hrasa – small monomeric GTPase in Danio rerio

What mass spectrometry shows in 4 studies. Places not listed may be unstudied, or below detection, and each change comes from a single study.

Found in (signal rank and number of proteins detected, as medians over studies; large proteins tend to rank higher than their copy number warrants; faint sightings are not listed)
PAC2 cells [#1300 of 6400 (1 study)]
ventricle [#1400 of 5000 (1 study)]
atrium [#1700 of 5300 (1 study)]
liver [#2700 of 5200 (1 study)]
larval trunk [#3500 of 5700 (1 study)]